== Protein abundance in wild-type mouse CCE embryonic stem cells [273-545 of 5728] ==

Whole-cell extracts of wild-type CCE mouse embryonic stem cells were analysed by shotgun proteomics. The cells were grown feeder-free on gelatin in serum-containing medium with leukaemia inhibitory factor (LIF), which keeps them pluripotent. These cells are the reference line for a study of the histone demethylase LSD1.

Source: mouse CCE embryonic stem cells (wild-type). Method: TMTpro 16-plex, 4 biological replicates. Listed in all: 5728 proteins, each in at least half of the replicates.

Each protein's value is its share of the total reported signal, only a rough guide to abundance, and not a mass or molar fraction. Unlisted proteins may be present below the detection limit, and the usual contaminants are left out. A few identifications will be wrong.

rank	symbol	protein	share (%)
273	Anp32a	Acidic leucine-rich nuclear phosphoprotein 32 family member A	0.078
274	Eif2s3y	Eukaryotic translation initiation factor 2 subunit 3, Y-linked	0.078
275	Psmc2	26S proteasome regulatory subunit 7	0.077
276	Canx	Calnexin	0.077
277	Snrnp200	U5 small nuclear ribonucleoprotein 200 kDa helicase	0.077
278	Psmd1	26S proteasome non-ATPase regulatory subunit 1	0.076
279	Serbp1	SERPINE1 mRNA-binding protein 1	0.076
280	Hmgb1	High mobility group protein B1	0.076
281	Aldoc	Fructose-bisphosphate aldolase C	0.076
282	Rps11	Small ribosomal subunit protein uS17	0.076
283	Psma6	Proteasome subunit alpha type-6	0.076
284	Eif4b	Eukaryotic translation initiation factor 4B	0.076
285	Rpl10	Large ribosomal subunit protein uL16	0.076
286	Rbbp4	Histone-binding protein RBBP4	0.075
287	Gsta4	Glutathione S-transferase A4	0.075
288	St13	Hsc70-interacting protein	0.075
289	Mars1	Methionine--tRNA ligase, cytoplasmic	0.074
290	Sars1	Serine--tRNA ligase, cytoplasmic	0.074
291	Rasl2-9	GTP-binding nuclear protein Ran, testis-specific isoform	0.074
292	Prdx4	Peroxiredoxin-4	0.074
293	Ranbp2	E3 SUMO-protein ligase RanBP2	0.074
294	Pcbp3	Poly(rC)-binding protein 3	0.074
295	Pck2	Phosphoenolpyruvate carboxykinase [GTP], mitochondrial	0.074
296	Cdk1	Cyclin-dependent kinase 1	0.073
297	Rbbp7	Histone-binding protein RBBP7	0.073
298	Got2	Aspartate aminotransferase, mitochondrial	0.072
299	Btf3	Transcription factor BTF3	0.072
300	Nudc	Nuclear migration protein nudC	0.071
301	Cacybp	Calcyclin-binding protein	0.071
302	Sptan1	Spectrin alpha chain, non-erythrocytic 1	0.071
303	Eef1b	Elongation factor 1-beta	0.071
304	Atp2a2	Sarcoplasmic/endoplasmic reticulum calcium ATPase 2	0.071
305	Bcat1	Branched-chain-amino-acid aminotransferase, cytosolic	0.071
306	Rpl10l	Large ribosomal subunit protein uL16-like	0.07
307	Eif3d	Eukaryotic translation initiation factor 3 subunit D	0.07
308	Idh2	Isocitrate dehydrogenase [NADP], mitochondrial	0.07
309	Psmc3	26S proteasome regulatory subunit 6A	0.069
310	L1td1	LINE-1 type transposase domain-containing protein 1	0.069
311	Akap12	A-kinase anchor protein 12	0.069
312	H1-5	Histone H1.5	0.069
313	Gcn1	Stalled ribosome sensor GCN1	0.069
314	Tpm2	Tropomyosin beta chain	0.068
315	Rps27	Small ribosomal subunit protein eS27	0.068
316	Ruvbl2	RuvB-like 2	0.068
317	Sptbn1	Spectrin beta chain, non-erythrocytic 1	0.068
318	Prdx2	Peroxiredoxin-2	0.068
319	Rps27l	Small ribosomal subunit protein eS27-like	0.068
320	Uba2	SUMO-activating enzyme subunit 2	0.068
321	Msh6	DNA mismatch repair protein Msh6	0.067
322	Etf1	Eukaryotic peptide chain release factor subunit 1	0.067
323	Syncrip	Heterogeneous nuclear ribonucleoprotein Q	0.067
324	Rpl18a	Large ribosomal subunit protein eL20	0.066
325	Pdia4	Protein disulfide-isomerase A4	0.066
326	Rrm1	Ribonucleoside-diphosphate reductase large subunit	0.066
327	Idh1	Isocitrate dehydrogenase [NADP] cytoplasmic	0.065
328	Glo1	Lactoylglutathione lyase	0.065
329	Uqcrc1	Cytochrome b-c1 complex subunit 1, mitochondrial	0.065
330	Prmt1	Protein arginine N-methyltransferase 1	0.065
331	Sf3b3	Splicing factor 3B subunit 3	0.065
332	Rrbp1	Ribosome-binding protein 1	0.065
333	Rbmxl1	RNA binding motif protein, X-linked-like-1	0.064
334	Stmn1	Stathmin	0.064
335	Psmd6	26S proteasome non-ATPase regulatory subunit 6	0.064
336	Sub1	Activated RNA polymerase II transcriptional coactivator p15	0.064
337	Macf1	Microtubule-actin cross-linking factor 1, isoforms 1/2/3/4	0.064
338	Cars1	Cysteine--tRNA ligase, cytoplasmic	0.064
339	Nap1l1	Nucleosome assembly protein 1-like 1	0.064
340	Psmb5	Proteasome subunit beta type-5	0.063
341	H1-2	Histone H1.2	0.063
342	Bzw1	eIF5-mimic protein 2	0.062
343	Ahsa1	Activator of 90 kDa heat shock protein ATPase homolog 1	0.062
344	Rpl30	Large ribosomal subunit protein eL30	0.062
345	Nup93	Nuclear pore complex protein Nup93	0.062
346	Ppa1	Inorganic pyrophosphatase	0.062
347	Hnrnpf	Heterogeneous nuclear ribonucleoprotein F	0.062
348	Glud1	Glutamate dehydrogenase 1, mitochondrial	0.062
349	Mcm2	DNA replication licensing factor MCM2	0.061
350	Ruvbl1	RuvB-like 1	0.061
351	Uba1y	Ubiquitin-like modifier-activating enzyme 1 Y	0.061
352	Rpl21	Large ribosomal subunit protein eL21	0.061
353	Ssb	Lupus La protein homolog	0.061
354	Taldo1	Transaldolase	0.061
355	Hdlbp	Vigilin	0.061
356	Naca	Nascent polypeptide-associated complex subunit alpha, muscle-specific form	0.06
357	Tcof1	Treacle protein	0.06
358	Abce1	ATP-binding cassette sub-family E member 1	0.06
359	Vdac3	Non-selective voltage-gated ion channel VDAC3	0.06
360	Mcm5	DNA replication licensing factor MCM5	0.06
361	Hnrnpa1	Heterogeneous nuclear ribonucleoprotein A1	0.06
362	Prpf8	Pre-mRNA-processing-splicing factor 8	0.059
363	Asns	Asparagine synthetase [glutamine-hydrolyzing]	0.059
364	Rps12	Small ribosomal subunit protein eS12	0.059
365	Dhx9	ATP-dependent RNA helicase A	0.059
366	Rpl11	Large ribosomal subunit protein uL5	0.059
367	Mcm7	DNA replication licensing factor MCM7	0.059
368	Eif3l	Eukaryotic translation initiation factor 3 subunit L	0.058
369	Srsf1	Serine/arginine-rich splicing factor 1	0.058
370	Dhx15	ATP-dependent RNA helicase DHX15	0.058
371	Hnrnpd	Heterogeneous nuclear ribonucleoprotein D0	0.058
372	Srsf6	Serine/arginine-rich splicing factor 6	0.058
373	Umps	Uridine 5'-monophosphate synthase	0.058
374	Lig1	DNA ligase 1	0.058
375	Sae1	SUMO-activating enzyme subunit 1	0.058
376	Psmd11	26S proteasome non-ATPase regulatory subunit 11	0.058
377	Smc3	Structural maintenance of chromosomes protein 3	0.057
378	Tufm	Elongation factor Tu, mitochondrial	0.057
379	Tdh	L-threonine 3-dehydrogenase, mitochondrial	0.057
380	Dstn	Destrin	0.057
381	Immt	MICOS complex subunit Mic60	0.057
382	Sod1	Superoxide dismutase [Cu-Zn]	0.057
383	Srsf3	Serine/arginine-rich splicing factor 3	0.056
384	Rpl36a	Large ribosomal subunit protein eL42	0.056
385	Eno3	Beta-enolase	0.056
386	Adh5	Alcohol dehydrogenase class-3	0.056
387	Pdia6	Protein disulfide-isomerase A6	0.056
388	Psph	Phosphoserine phosphatase	0.056
389	Smc2	Structural maintenance of chromosomes protein 2	0.055
390	Qars1	Glutamine--tRNA ligase	0.055
391	Xpo1	Exportin-1	0.055
392	Psma4	Proteasome subunit alpha type-4	0.055
393	Kpna2	Importin subunit alpha-1	0.055
394	Eftud2	116 kDa U5 small nuclear ribonucleoprotein component	0.055
395	Psma1	Proteasome subunit alpha type-1	0.055
396	Farsb	Phenylalanine--tRNA ligase beta subunit	0.055
397	Rbmx	RNA-binding motif protein, X chromosome	0.054
398	Hnrnpc	Heterogeneous nuclear ribonucleoproteins C1/C2	0.054
399	Caprin1	Caprin-1	0.054
400	Csde1	Cold shock domain-containing protein E1	0.054
401	Mdh1	Malate dehydrogenase, cytoplasmic	0.054
402	Thop1	Thimet oligopeptidase	0.054
403	Cs	Citrate synthase, mitochondrial	0.054
404	Tln2	Talin-2	0.053
405	Rpl37	Large ribosomal subunit protein eL37	0.053
406	Smarcc1	SWI/SNF complex subunit SMARCC1	0.053
407	Rpn1	Dolichyl-diphosphooligosaccharide--protein glycosyltransferase subunit 1	0.052
408	Rps26	Small ribosomal subunit protein eS26	0.052
409	Eif4h	Eukaryotic translation initiation factor 4H	0.052
410	Msh2	DNA mismatch repair protein Msh2	0.052
411	Ehd1	EH domain-containing protein 1	0.052
412	Vcl	Vinculin	0.052
413	Npepps	Puromycin-sensitive aminopeptidase	0.051
414	Copa	Coatomer subunit alpha	0.051
415	Ppib	Peptidyl-prolyl cis-trans isomerase B	0.051
416	Tagln2	Transgelin-2	0.051
417	Lrrc59	Leucine-rich repeat-containing protein 59	0.051
418	Shmt1	Serine hydroxymethyltransferase, cytosolic	0.05
419	Abcf2	ATP-binding cassette sub-family F member 2	0.05
420	Parp1	Poly [ADP-ribose] polymerase 1	0.05
421	H1-1	Histone H1.1	0.05
422	Rps24	Small ribosomal subunit protein eS24	0.049
423	Tfrc	Transferrin receptor protein 1	0.049
424	Lbr	Delta(14)-sterol reductase LBR	0.049
425	Psmd13	26S proteasome non-ATPase regulatory subunit 13	0.049
426	Psmd3	26S proteasome non-ATPase regulatory subunit 3	0.049
427	Ipo7	Importin-7	0.049
428	Ap2a1	AP-2 complex subunit alpha-1	0.049
429	Usp14	Ubiquitin carboxyl-terminal hydrolase 14	0.049
430	Sugt1	Protein SGT1 homolog	0.049
431	Fus	RNA-binding protein FUS	0.049
432	Zfp57	Zinc finger protein 57	0.049
433	Vapa	Vesicle-associated membrane protein-associated protein A	0.048
434	Fkbp3	Peptidyl-prolyl cis-trans isomerase FKBP3	0.048
435	Nsun2	RNA cytosine C(5)-methyltransferase NSUN2	0.048
436	Naa15	N-alpha-acetyltransferase 15, NatA auxiliary subunit	0.048
437	Eif3i	Eukaryotic translation initiation factor 3 subunit I	0.048
438	Rangap1	Ran GTPase-activating protein 1	0.048
439	Pfkl	ATP-dependent 6-phosphofructokinase, liver type	0.048
440	Arf3	ADP-ribosylation factor 3	0.048
441	Serpinh1	Serpin H1	0.048
442	Ap2a2	AP-2 complex subunit alpha-2	0.048
443	Pebp1	Phosphatidylethanolamine-binding protein 1	0.047
444	Srsf2	Serine/arginine-rich splicing factor 2	0.047
445	Ranbp1	Ran-specific GTPase-activating protein	0.047
446	Dis3	Exosome complex exonuclease RRP44	0.047
447	Psma3	Proteasome subunit alpha type-3	0.046
448	Park7	Parkinson disease protein 7 homolog	0.046
449	Rab7a	Ras-related protein Rab-7a	0.046
450	Sf3b1	Splicing factor 3B subunit 1	0.046
451	Ptbp1	Polypyrimidine tract-binding protein 1	0.046
452	Prmt5	Protein arginine N-methyltransferase 5	0.046
453	Fscn1	Fascin	0.045
454	Sdha	Succinate dehydrogenase [ubiquinone] flavoprotein subunit, mitochondrial	0.045
455	Copb1	Coatomer subunit beta	0.045
456	Hnrnpdl	Heterogeneous nuclear ribonucleoprotein D-like	0.045
457	Rab8a	Ras-related protein Rab-8A	0.045
458	Rab8b	Ras-related protein Rab-8B	0.045
459	Gmps	GMP synthase [glutamine-hydrolyzing]	0.045
460	Nolc1	Nucleolar and coiled-body phosphoprotein 1	0.045
461	Psmb1	Proteasome subunit beta type-1	0.044
462	Aprt	Adenine phosphoribosyltransferase	0.044
463	Eif3e	Eukaryotic translation initiation factor 3 subunit E	0.044
464	Hnrnph1	Heterogeneous nuclear ribonucleoprotein H	0.044
465	Ctps1	CTP synthase 1	0.044
466	Usp7	Ubiquitin carboxyl-terminal hydrolase 7	0.044
467	Vdac2	Non-selective voltage-gated ion channel VDAC2	0.044
468	Mapk1	Mitogen-activated protein kinase 1	0.044
469	Slc2a3	Solute carrier family 2, facilitated glucose transporter member 3	0.044
470	Ppp2r1a	Serine/threonine-protein phosphatase 2A 65 kDa regulatory subunit A alpha isoform	0.044
471	Lmnb2	Lamin-B2	0.043
472	Ap2b1	AP-2 complex subunit beta	0.043
473	Hars1	Histidine--tRNA ligase, cytoplasmic	0.043
474	Capzb	F-actin-capping protein subunit beta	0.043
475	Pdha1	Pyruvate dehydrogenase E1 component subunit alpha, somatic form, mitochondrial	0.043
476	Pgd	6-phosphogluconate dehydrogenase, decarboxylating	0.042
477	Dut	Deoxyuridine 5'-triphosphate nucleotidohydrolase	0.042
478	Chd4	Chromodomain-helicase-DNA-binding protein 4	0.042
479	Psmb6	Proteasome subunit beta type-6	0.042
480	Eif3h	Eukaryotic translation initiation factor 3 subunit H	0.042
481	G3bp2	Ras GTPase-activating protein-binding protein 2	0.042
482	Tcea1	Transcription elongation factor A protein 1	0.042
483	Cul4b	Cullin-4B	0.042
484	Tardbp	TAR DNA-binding protein 43	0.042
485	Txn	Thioredoxin	0.042
486	Srm	Spermidine synthase	0.042
487	Fxr1	RNA-binding protein FXR1	0.042
488	Ube2n	Ubiquitin-conjugating enzyme E2 N	0.042
489	Wdr1	WD repeat-containing protein 1	0.042
490	Nsf	Vesicle-fusing ATPase	0.041
491	Ola1	Obg-like ATPase 1	0.041
492	Psmd12	26S proteasome non-ATPase regulatory subunit 12	0.041
493	Psmc6	26S proteasome regulatory subunit 10B	0.041
494	Rps28	Small ribosomal subunit protein eS28	0.041
495	Myh10	Myosin-10	0.041
496	Wars1	Tryptophan--tRNA ligase, cytoplasmic	0.041
497	Ctbp2	C-terminal-binding protein 2	0.04
498	Psip1	PC4 and SFRS1-interacting protein	0.04
499	Matr3	Matrin-3	0.04
500	Eif3g	Eukaryotic translation initiation factor 3 subunit G	0.04
501	Abcf1	ATP-binding cassette sub-family F member 1	0.039
502	Aimp1	Aminoacyl tRNA synthase complex-interacting multifunctional protein 1	0.039
503	Ppp2ca	Serine/threonine-protein phosphatase 2A catalytic subunit alpha isoform	0.039
504	Eif5	Eukaryotic translation initiation factor 5	0.039
505	Aldh18a1	Delta-1-pyrroline-5-carboxylate synthase	0.039
506	Tjp2	Tight junction protein 2	0.039
507	Usp9x	Ubiquitin carboxyl-terminal hydrolase 9X	0.039
508	Hprt1	Hypoxanthine-guanine phosphoribosyltransferase	0.039
509	Iqgap1	Ras GTPase-activating-like protein IQGAP1	0.038
510	Tnpo1	Transportin-1	0.038
511	Nap1l4	Nucleosome assembly protein 1-like 4	0.038
512	Strap	Serine-threonine kinase receptor-associated protein	0.038
513	Ube2v1	Ubiquitin-conjugating enzyme E2 variant 1	0.038
514	Gpd2	Glycerol-3-phosphate dehydrogenase, mitochondrial	0.038
515	Snrnp70	U1 small nuclear ribonucleoprotein 70 kDa	0.038
516	Dpp3	Dipeptidyl peptidase 3	0.038
517	Pds5a	Sister chromatid cohesion protein PDS5 homolog A	0.038
518	Upf1	Regulator of nonsense transcripts 1	0.037
519	Coro1c	Coronin-1C	0.037
520	Idh3a	Isocitrate dehydrogenase [NAD] subunit alpha, mitochondrial	0.037
521	Tomm70	Mitochondrial import receptor subunit TOM70	0.037
522	Atad3a	ATPase family AAA domain-containing protein 3A	0.037
523	Copb2	Coatomer subunit beta'	0.037
524	Eif5b	Eukaryotic translation initiation factor 5B	0.037
525	Actn3	Alpha-actinin-3	0.037
526	Rpl36	Large ribosomal subunit protein eL36	0.037
527	Ncapd2	Condensin complex subunit 1	0.037
528	Ubr4	E3 ubiquitin-protein ligase UBR4	0.037
529	Cdc5l	Cell division cycle 5-like protein	0.037
530	Smc4	Structural maintenance of chromosomes protein 4	0.036
531	Prpf19	Pre-mRNA-processing factor 19	0.036
532	Atp5f1c	ATP synthase F(1) complex subunit gamma, mitochondrial	0.036
533	Enah	Protein enabled homolog	0.036
534	Atxn2l	Ataxin-2-like protein	0.036
535	Bub3	Mitotic checkpoint protein BUB3	0.036
536	Krt19	Keratin, type I cytoskeletal 19	0.036
537	Kif5b	Kinesin-1 heavy chain	0.035
538	Prps1	Ribose-phosphate pyrophosphokinase 1	0.035
539	Tpp2	Tripeptidyl-peptidase 2	0.035
540	Atp6v1b2	V-type proton ATPase subunit B, brain isoform	0.035
541	Puf60	Poly(U)-binding-splicing factor PUF60	0.035
542	Cox4i1	Cytochrome c oxidase subunit 4 isoform 1, mitochondrial	0.035
543	Pgam2	Phosphoglycerate mutase 2	0.035
544	Srsf5	Serine/arginine-rich splicing factor 5	0.035
545	Septin7	Septin-7	0.035